**PPIB – Peptidyl-prolyl cis-trans isomerase in Macaca fascicularis**

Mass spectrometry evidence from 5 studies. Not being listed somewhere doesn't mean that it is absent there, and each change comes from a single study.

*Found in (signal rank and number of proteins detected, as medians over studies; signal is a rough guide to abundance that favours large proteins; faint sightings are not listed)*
liver; #230 of 4300 (1 study)
spinal cord; #570 of 5200 (1 study)
cerebral cortex; #850 of 5300 (1 study)
cerebrospinal fluid; #300 of 640 (1 study)
sperm; #620 of 1500 (1 study)

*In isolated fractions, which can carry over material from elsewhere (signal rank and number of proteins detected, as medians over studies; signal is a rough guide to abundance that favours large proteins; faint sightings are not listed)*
cerebral cortex, synaptosomes; #420 of 7900 (1 study)